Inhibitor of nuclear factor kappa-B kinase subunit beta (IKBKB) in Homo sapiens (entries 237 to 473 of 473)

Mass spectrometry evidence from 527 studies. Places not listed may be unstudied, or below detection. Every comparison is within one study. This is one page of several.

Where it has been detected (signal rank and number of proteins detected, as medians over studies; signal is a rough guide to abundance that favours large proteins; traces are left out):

synovial fibroblasts — #3300 of 6000 (1 study)
subcutaneous adipose tissue — #2900 of 4800 (2 studies, 2300 to 3500)
KMS-34 cells — #2900 of 4700 (1 study)
HLE-B3 cells — #2900 of 4600 (1 study)
Hs 578T cells — #3200 of 5500 (1 study)
NCI-H1568 cells — #3600 of 7200 (1 study)
dermal fibroblasts — #3200 of 5700 (4 studies, 2300 to 3900)
endothelial cells — #2800 of 4300 (1 study)
dermal lymphatic endothelial cells — #2900 of 4600 (1 study)
A549-ACE2 cells (Homo sapiens with Severe acute respiratory syndrome coronavirus 2) — #3300 of 6000 (2 studies, 3200 to 3500)
NB4 cells — #3400 of 6000 (1 study)
HMC3 cells — #3900 of 8200 (1 study)
SH-SY5Y cells — #4100 of 9000 (6 studies, 2600 to 6000)
SK-MEL-2 cells — #3500 of 6600 (1 study)
RD cells — #3800 of 7700 (2 studies, 3100 to 4600)
bronchial epithelial cells (Homo sapiens with Severe acute respiratory syndrome-related coronavirus) — #3200 of 5400 (1 study)
HEL92.1.7 cells — #3300 of 5800 (1 study)
blood outgrowth endothelial cells — #4000 of 8300 (1 study)
cultured cancer cells — #4000 of 8300 (1 study)
Hep3B2.1-7 cells — #3600 of 6600 (1 study)
peripheral blood AML blasts — #3300 of 5500 (1 study)
A549-ACE2 cells — #3400 of 6000 (2 studies, 3300 to 3500)
BT-474 cells — #3400 of 5800 (4 studies, 2400 to 4800)
AC16 cells (Homo sapiens with Severe acute respiratory syndrome coronavirus 2) — #2900 of 4400 (1 study)
bronchial epithelial cells — #3300 of 5500 (1 study)
T-ALL cells — #3800 of 7500 (1 study)
lentoid bodies — #4200 of 8700 (1 study)
gingival fibroblasts (Homo sapiens with Human alphaherpesvirus 1) — #3200 of 5200 (1 study)
Calu-3 cells (Homo sapiens with Severe acute respiratory syndrome coronavirus 2) — #3900 of 7400 (1 study)
bone marrow mesenchymal stromal cells — #3400 of 5800 (1 study)
A673 cells — #3500 of 5900 (2 studies, 2600 to 4300)
metastatic pancreatic ductal adenocarcinoma tumor — #3800 of 7000 (1 study)
A549 cells — #3900 of 7300 (17 studies, middle half 2800 to 4200)
pericytes — #3600 of 6500 (1 study)
BT-20 cells — #4100 of 8100 (1 study)
22Rv1 cells — #3700 of 6700 (3 studies, 2200 to 4600)
MDA-MB-468 cells — #3700 of 6700 (3 studies, 2900 to 4000)
liver spheroids — #3500 of 5900 (1 study)
bronchial epithelial cells (Homo sapiens with Severe acute respiratory syndrome coronavirus 2) — #3300 of 5400 (1 study)
hCMEC/D3 cells — #3400 of 5500 (2 studies, 1900 to 4900)
HT-1080 cells — #4200 of 8500 (2 studies, 4000 to 4500)
A2780 cells — #3900 of 7300 (1 study)
A549-ACE2 cells (Homo sapiens with Severe acute respiratory syndrome-related coronavirus) — #3500 of 5700 (1 study)
MIA PaCa-2 cells — #3700 of 6500 (6 studies, 2200 to 6000)
A549 cells (Homo sapiens with Human adenovirus C serotype 5) — #3500 of 5600 (1 study)
HCT116 cells — #4100 of 7700 (6 studies, 3600 to 4900)
U2OS cells — #4100 of 7800 (6 studies, 3100 to 4700)
skin fibroblasts — #3100 of 4500 (3 studies, 2200 to 3600)
head and neck squamous cell carcinoma tumor — #4500 of 9200 (1 study)
iPSC-derived neuronal cells — #4100 of 7600 (1 study)
PSN1 cells — #4400 of 8900 (1 study)
U251 cells — #3800 of 6600 (2 studies, 3300 to 4400)
microglia — #4000 of 7200 (1 study)
skin tumor — #3800 of 6500 (1 study)
UT-7 cells — #3600 of 5900 (1 study)
SK-OV-3 cells — #3300 of 4800 (1 study)
aortic smooth muscle cells — #3500 of 5300 (1 study)
H460 cells — #3900 of 6500 (1 study)
DLD-1 cells — #4500 of 8900 (3 studies, 3900 to 5200)
MFM223 and MDA-MB-231 cells — #4000 of 6900 (1 study)
low-grade serous ovarian carcinoma cell lines — #3600 of 5500 (1 study)
umbilical vein endothelial cells — #3800 of 6200 (2 studies, 3700 to 3900)
BE(2)-C cells — #4200 of 7400 (1 study)
GP2d cells — #3800 of 6200 (1 study)
kidney tubules — #3500 of 5000 (1 study)
pericytes (Homo sapiens with Human immunodeficiency virus 1 with Severe acute respiratory syndrome coronavirus 2) — #4000 of 6500 (1 study)
induced pluripotent stem cells — #4300 of 7900 (10 studies, middle half 4200 to 4900)
HaCaT cells — #4500 of 8400 (3 studies, 4000 to 4700)
SCaBER cells — #3600 of 5400 (1 study)
A549 cells (Homo sapiens with Influenza B virus) — #3600 of 5300 (1 study)
VCaP cells — #4200 of 7100 (1 study)
hESC-derived organoids — #4200 of 7200 (1 study)
glioma stem cells — #4600 of 8500 (2 studies, 3100 to 6000)
SW620 cells — #4200 of 7200 (2 studies, 3400 to 5000)
Huh7 cells — #4600 of 8700 (4 studies, 4100 to 5100)
SW480 cells — #4600 of 8500 (3 studies, 3600 to 6200)
liver metastasis — #4200 of 7000 (1 study)
HEK293 cells — #4300 of 7300 (17 studies, middle half 3300 to 4700)
pericytes (Homo sapiens with Severe acute respiratory syndrome coronavirus 2) — #4100 of 6500 (1 study)
fibroblasts (Homo sapiens with Human betaherpesvirus 5) — #4200 of 6900 (1 study)
retinal pigment epithelium — #4300 of 7100 (1 study)
HEK293T cells — #4300 of 7200 (15 studies, middle half 3500 to 4700)
DKFZ-BT66 cells — #3800 of 5700 (1 study)
kidney — #4100 of 6400 (1 study)
SNU-423 cells — #4100 of 6600 (1 study)
MEG-01 cells — #4400 of 7300 (2 studies, 4000 to 4700)
ovarian clear cell carcinoma cells — #4000 of 6100 (1 study)
cerebral organoids — #4500 of 7800 (1 study)
KCNR cells — #4800 of 8700 (1 study)
SEM cells — #4600 of 8100 (1 study)
ovarian tumor — #4600 of 8100 (2 studies, 3700 to 5600)
EGI-1 cells — #3900 of 5800 (1 study)
T-REx-293 cells — #4900 of 8900 (1 study)
HAP1 cells — #4500 of 7200 (3 studies, 4400 to 5600)
proximal tubular epithelial cells — #4200 of 6400 (1 study)
DKFZ-BT40 cells — #3900 of 5600 (1 study)
granulosa cells — #4000 of 5700 (1 study)
DAOY cells — #4400 of 7000 (1 study)
HepG2 cells — #4800 of 8200 (4 studies, 4300 to 5400)
A375 cells — #4200 of 6200 (7 studies, 1800 to 5300)
293T cells (Homo sapiens with Severe acute respiratory syndrome coronavirus 2) — #4600 of 7600 (1 study)
MAST109 cells — #5000 of 8700 (1 study)
293T cells — #4600 of 7600 (1 study)
IMR-90 cells — #4600 of 7500 (1 study)
lung tumor — #4400 of 6600 (3 studies, 2400 to 4700)
Flp-In T-REx 293 cells — #4900 of 8300 (1 study)
HaCaT cells (Homo sapiens with Human alphaherpesvirus 1) — #4400 of 6600 (1 study)
MCF-7 cells — #4800 of 8000 (7 studies, 3100 to 5500)
HT-29 cells — #5100 of 9100 (3 studies, 4300 to 5600)
NCI-H2030 cells — #4300 of 6200 (1 study)
H1299 cells — #4700 of 7500 (2 studies, 4200 to 5200)
Huh7 cells (Homo sapiens with MERS coronavirus) — #4500 of 6900 (1 study)
MelJuSo cells — #4400 of 6700 (1 study)
articular chondrocytes — #4600 of 7200 (1 study)
iPSC-derived neural cells — #5000 of 8300 (1 study)
OECM-1 cells — #4500 of 6700 (1 study)
iPSC-derived cardiac cells — #4600 of 6800 (1 study)
cardiac organoids — #4500 of 6600 (1 study)
PC-3 cells — #4900 of 7600 (3 studies, 4400 to 5100)
LS1034 cells — #5000 of 7900 (1 study)
MD55A3 cells — #5000 of 7700 (1 study)
SW1990 cells — #4800 of 7000 (1 study)
white matter — #4700 of 6900 (1 study)
Huh7 cells (Homo sapiens with Severe acute respiratory syndrome coronavirus 2) — #5000 of 7600 (1 study)
LNCaP cells — #4700 of 6700 (3 studies, 4100 to 5200)
exocrine pancreas — #4700 of 6700 (1 study)
mammary xenograft tumor (Homo sapiens with Mus musculus) — #5200 of 8100 (1 study)
medulloblastoma — #5300 of 8200 (1 study)
QBI-293 cells — #4900 of 7000 (1 study)
medulloblastoma tumor — #5300 of 8300 (1 study)
iPSC-derived dopaminergic neurons — #5500 of 8800 (1 study)
HMy2.C1R cells — #5300 of 7700 (1 study)
SW1463 cells — #5600 of 8600 (1 study)
prostate cancer cells — #6000 of 9600 (1 study)
SNU-C5 cells — #5500 of 8000 (1 study)
SK-MEL-147 cells — #5500 of 8000 (1 study)
SNU-C5 cells (Homo sapiens with Escherichia coli) — #5900 of 9100 (1 study)
prefrontal cortex — #5900 of 8500 (1 study)
NCI-H660 cells — #6200 of 9500 (1 study)
trophectoderm-like cells — #6000 of 8600 (1 study)
Merkel cell carcinoma xenograft tumor (Homo sapiens with Mus musculus) — #7400 of 11000 (1 study)

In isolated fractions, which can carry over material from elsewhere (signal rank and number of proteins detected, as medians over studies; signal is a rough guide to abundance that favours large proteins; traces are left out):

fibroblasts, cytosol — #1300 of 6100 (1 study)
fibroblasts, cytosol (Homo sapiens with Murine respirovirus) — #1700 of 5900 (1 study)

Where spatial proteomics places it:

cytosol — HEK293 cells, SGBS adipocytes, SGBS preadipocytes, THP-1 cells, A549 cells

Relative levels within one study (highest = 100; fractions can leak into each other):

BT-549 cells 100, HCC1954 cells 67, HCC1187 cells 50, MCF7 cells 41, down to HCC70 cells 28
T47D cells 100, MDA-MB-157 cells 75, HCC1419 cells 71, SUM149PT cells 64, down to HCC1143 cells 38
BT-549 cells 100, SUM185PE cells 73, MDA-MB-231 cells 60, HCC1599 cells 60, down to HCC1937 cells 32
Kupffer cells 100, hepatic stellate cells 91, liver sinusoidal endothelial cells 86, hepatocytes 9
foreskin fibroblasts 100, embryoid bodies 51, induced pluripotent stem cells 48
RKO cells 100, induced pluripotent stem cells 54, HT-29 cells 41
foreskin fibroblasts 100, embryoid bodies 71, embryonic stem cells 53
BV-173 cells cell surface 100, EBV B lymphoblastoid cells cell surface 45, TOM-1 cells cell surface 37, SUP-B15 cells cell surface 33, down to SEM cells cell surface 30
KG-1 cells 100, MOLM-13 cells 90, PL-21 cells 82, MM1 cells 75, down to SET-2 cells 8
RPMI-7951 cells 100, SH-4 cells 39, SK-MEL-1 cells 31, A375 cells 27, down to SK-MEL-3 cells 25
ALL-PO cells 100, Kasumi-10 cells 88, TALL-104 cells 80, ALL-SIL cells 76, down to MHH-CALL-2 cells 41
fractions of trophectoderm stem cells: nanovesicles 100, whole 15, extracellular vesicles 11
RPE1 cells 100, HEK293T cells 48, U2OS cells 44, HCT116 cells 37
HPAC cells 100, AsPC-1 cells 67, MIA PaCa-2 cells 63, SW1990 cells 25, down to PANC-1 cells 4

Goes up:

22Rv1 prostate cancer cells vs benign RWPE-1 cells, both in MEM — human 22Rv1 prostate cancer cells vs human RWPE-1 benign prostate epithelial cells — 1.6× (n=3)
BT-549 triple-negative breast cancer cells vs non-tumorigenic MCF-10A cells — human BT-549 breast cancer cells vs human MCF-10A breast epithelial cells — 2.6× (n=9)
SARS-CoV-2 infection (24 h) vs mock — human Calu-3 cells — 1.6× (n=3)
17-AAG vs DMSO, in wild-type cells — human cultured cell line — quantified only in WT 17-AAG (n=3)
embryoid body differentiation vs undifferentiated stem cells — embryoid bodies differentiated from human HS980 embryonic stem cells vs human HS980 embryonic stem cells — 1.3× (n=3)
gefitinib-resistant HCC827/GR vs parental HCC827 — human HCC827 lung adenocarcinoma cells — 1.6× (n=3)
auxin-induced UPF1 depletion (15 h) vs DMSO — human HCT116 cells with auxin-inducible degron-tagged UPF1 — 1.5× (n=5)
auxin-induced UPF1 depletion (18 h) vs DMSO — human HCT116 cells with auxin-inducible degron-tagged UPF1 — 1.6× (n=5)
auxin-induced UPF1 depletion (24 h) vs DMSO — human HCT116 cells with auxin-inducible degron-tagged UPF1 — 1.8× (n=4)
day 11 vs day 7 of culture — human hematopoietic stem cells cultured ex vivo — quantified only in Day 11 (n=4)
Ngn2-induced neurons (18 days) vs hiPSCs — human hiPSC-derived Ngn2-induced neurons vs human hiPSCs — 1.8× (n=2)
day 60 vs day 5 of maturation, cTnC D65A mutant — human iPSC-derived cardiomyocytes — 3.9× (n=3)
ATP6V1E1 knockdown vs non-targeting control — lysosomes isolated by Lyso-IP from human K562 CRISPRi cells (total lysosomal extract) — 1.7× (n=3)
classical Hodgkin lymphoma cells vs germinal centre B cells — laser-microdissected cells from FFPE lymph node tissue of a patient with composite lymphoma — quantified only in cHL (n=4, technical repeats)
STARD7 shRNA knockdown vs control shRNA — human MCF7 breast cancer cells — 1.6× (n=3)
palbociclib (7 days) vs DMSO, in serum-containing medium — human MDA-MB-231 breast cancer cells — 1.6× (n=2)
palbociclib (7 days) vs DMSO, serum-free medium for the last 24 h — human MDA-MB-231 breast cancer cells — 1.6× (n=3)
radioresistant vs parental (radiosensitive) — human MDA-MB-231 triple-negative breast cancer cells — 1.9× (n=3)
M2c (M-CSF, then IL-10) vs M1 (GM-CSF, then LPS and IFN-γ) — primary human monocyte-derived macrophages differentiated in vitro from blood CD14+ monocytes — 3× (n=4)
radioresistant OE33R vs parental radiosensitive OE33P — human OE33 oesophageal adenocarcinoma cells — 1.8× (n=4)
wheldone (1 µM, 24 h) vs DMSO — human OV231 ovarian cancer cells — 1.7× (n=3)
PC3 prostate cancer cells vs benign RWPE-1 cells, both in MEM — human PC3 prostate cancer cells vs human RWPE-1 benign prostate epithelial cells — 1.7× (n=3)
day 8 vs day 0 of neuronal induction, 2D culture — human ReNcell neural stem cells differentiated into neurons — 1.4× (n=2)
day 18 vs day 0 of neuronal induction, 3D culture — human ReNcell neural stem cells differentiated into neurons — 1.5× (n=2)
heterozygous USP7 knockout vs wild type, differentiated — human SH-SY5Y neuroblastoma cells — 2.2× (n=3)
SW620 vs SW480 cells — human SW620 colorectal adenocarcinoma cells vs human SW480 colorectal adenocarcinoma cells — 1.7× (n=3)
reconditioning with whole blood vs decellularized — tissue-engineered human veins — 1.5× (n=15)

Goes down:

CR-1-31-B (10 nM, 36 h) vs DMSO — human A375 melanoma cells — 1.5× (n=4)
HIV-1 and SARS-CoV-2 co-infection vs mock — primary human brain astrocytes cultured from healthy cortical tissue — 1.5× (n=3)
EBV infection (2 days) vs uninfected — primary B cells isolated from human peripheral blood and cultured — 1.6× (n=3)
EBV infection (4 days) vs uninfected — primary B cells isolated from human peripheral blood and cultured — 2× (n=3)
EBV infection (7 days) vs uninfected — primary B cells isolated from human peripheral blood and cultured — 1.9× (n=3)
EBV infection (14 days) vs uninfected — primary B cells isolated from human peripheral blood and cultured — 1.8× (n=3)
EBV infection (28 days) vs uninfected — primary B cells isolated from human peripheral blood and cultured — 1.7× (n=3)
cortical organoids (IDMA medium) vs undifferentiated iPSCs — 10-week cortical organoids differentiated from human induced pluripotent stem cells vs human induced pluripotent stem cells (UCLiOO017-A-1 line) — 3.5× (n=3)
120 days of differentiation vs undifferentiated stem cells — human neocortex-derived neuroepithelial stem cell cultures — 1.6× (n=2)
neoplastic parenchyma vs histologically healthy acinar parenchyma — microdissected parenchymal regions of pancreas from pancreatic ductal adenocarcinoma patients — 6.9× (n=9)
DMAG-17 (3 days) vs untreated — proliferative early-passage human IMR90 lung fibroblasts — 3.2× (n=3)
day 7 of neuronal induction vs undifferentiated iPSCs — human iPSC-derived cells carrying doxycycline-inducible NGN2, cultured feeder-free — 1.9× (n=3)
iPSC 201B7 vs parental dermal fibroblasts — human induced pluripotent stem cells 201B7 vs human dermal fibroblasts HDF1388 in culture — 2.1× (n=3)
day 10 of neuronal differentiation vs undifferentiated iPSCs — human KOLF2.1J iPSCs differentiated into neurons in culture — 1.7× (n=5)
day 14 of neuronal differentiation vs undifferentiated iPSCs — human KOLF2.1J iPSCs differentiated into neurons in culture — 1.7× (n=5)
day 21 of neuronal differentiation vs undifferentiated iPSCs — human KOLF2.1J iPSCs differentiated into neurons in culture — 1.7× (n=5)
day 28 of neuronal differentiation vs undifferentiated iPSCs — human KOLF2.1J iPSCs differentiated into neurons in culture — 2× (n=5)
day 7 of differentiation vs day 0 iPSCs — human Ff-I01 iPSCs differentiated into hepatocyte-like cells in 2D culture — 1.7× (n=3)
day 9 of differentiation vs day 0 iPSCs — human Ff-I01 iPSCs differentiated into hepatocyte-like cells in 2D culture — 1.4× (n=3)
day 11 of differentiation vs day 0 iPSCs — human Ff-I01 iPSCs differentiated into hepatocyte-like cells in 2D culture — 1.5× (n=3)
day 13 of differentiation vs day 0 iPSCs — human Ff-I01 iPSCs differentiated into hepatocyte-like cells in 2D culture — 1.5× (n=3)
chronic BRAF-inhibitor resistant vs parental, both DMSO-treated — human K029A melanoma cells — 1.4× (n=3)
CAF-induced MDSC vs immature dendritic cells — monocyte-derived myeloid cells from healthy human blood donors — 1.5× (n=3)
500 nM brequinar (7 days) vs DMSO — human PaTu-8902 pancreatic cancer cells — 1.4× (n=3)
5 uM brequinar (7 days) vs DMSO — human PaTu-8902 pancreatic cancer cells — 1.3× (n=3)

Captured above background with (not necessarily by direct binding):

biotinylated TNF pulldown vs unlabeled TNF control — TNF receptor complexes pulled down with TNF from human melanoma cells — 9.9× (n=3)

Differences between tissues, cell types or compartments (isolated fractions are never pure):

late vs early endosomes, infected without amphotericin B — Homo sapiens A549 cells — 1.5× higher (n=3)
nucleus vs cytosol, resting cells — Homo sapiens CD4+ T cells — 6.7× lower (n=3)
membrane/organelle fraction vs cytosol, resting cells — Homo sapiens CD4+ T cells — 4.4× lower (n=3)
fibroblasts vs iPSCs — Homo sapiens — 2× higher (n=3)
foreskin fibroblasts vs H9 embryonic stem cells — Homo sapiens — 1.7× higher (n=3)
foreskin fibroblasts vs HS980 embryonic stem cells — Homo sapiens — 1.9× higher (n=3)
nuclear vs cytoplasmic fraction, mock-infected — Homo sapiens foreskin fibroblasts — 2.7× higher (n=3)
hepatic stellate cells vs hepatocytes — Homo sapiens — 7.7× higher (n=3)
liver sinusoidal endothelial cells vs hepatocytes — Homo sapiens — 6.9× higher (n=3)
RKO cells vs iPSCs — Homo sapiens — 1.8× higher (n=3)
type II vs type I fibers, before training — Homo sapiens skeletal muscle — 1.5× higher (n=12)
extruded nanovesicles vs whole cell lysate — Homo sapiens trophectoderm stem cells — 5.7× higher (n=5)

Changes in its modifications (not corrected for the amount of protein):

S4 phosphorylation (O14920): 10% serum (10 min) vs untreated — human DLD-1 cells — 2.5× lower (n=4)
S672 phosphorylation (O14920): Salmonella infection (30 min) vs uninfected — human HCT116 cells — 1.6× lower (n=3)
S672 phosphorylation (O14920): Salmonella infection for 2 h vs 30 min — human HCT116 cells — 1.7× higher (n=3)
S672 phosphorylation (O14920): okadaic acid vs untreated — human retinal pigment epithelial cells — 2× lower (n=3)
S672 phosphorylation (O14920): lipid-tethered Siglec-9 glycopolypeptide vs vehicle, both with LPS for 5 min — CMAS knockout THP-1 macrophages stimulated with LPS — 1.6× lower (n=3)
S675 phosphorylation (O14920): 10% serum (10 min) vs untreated — human ML-1 cells — 58× higher (n=4)
S675 phosphorylation (O14920): okadaic acid vs untreated — human retinal pigment epithelial cells — 3.5× lower (n=3)
S675 phosphorylation (O14920): DYRK1B-SFB overexpression (doxycycline, 36 h) vs DYRK1B control line — human RPE1 epithelial cells — 1.4× higher (n=2)
S675 phosphorylation (O14920): lipid-tethered Siglec-9 glycopolypeptide vs vehicle, both with LPS for 5 min — CMAS knockout THP-1 macrophages stimulated with LPS — 2.1× higher (n=3)
S675 phosphorylation (O14920): TNF (15 min) vs untreated — human U937 cells (control clones) — 13× higher (n=7)
S692 phosphorylation (O14920): 10% serum (10 min) vs untreated — human BT-474 cells — 61× lower (n=4)
S692 phosphorylation (O14920): 10% serum (10 min) vs untreated — human ML-1 cells — 18× lower (n=4)
S697 phosphorylation (O14920): 10% serum (10 min) vs untreated — human ML-1 cells — 1.7× higher (n=4)
S697 phosphorylation (O14920): TNF (15 min) vs untreated — human U937 cells (control clones) — quantified only in TNF 15 min (n=7)